**Paracoccidioides brasiliensis PADG_05947, Nicotinate-nucleotide pyrophosphorylase [carboxylating] [C1GFB1]**

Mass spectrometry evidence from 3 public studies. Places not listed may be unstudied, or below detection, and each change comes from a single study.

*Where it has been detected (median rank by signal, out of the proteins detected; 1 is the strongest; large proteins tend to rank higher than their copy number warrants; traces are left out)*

cultured cells	rank 180 of 1000 (2 studies, 94 to 260)
yeast cells	rank 340 of 1200 (1 study)

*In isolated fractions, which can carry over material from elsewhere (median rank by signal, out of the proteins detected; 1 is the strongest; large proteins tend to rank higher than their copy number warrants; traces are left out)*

cultured cells, extracellular vesicles	rank 61 of 660 (1 study)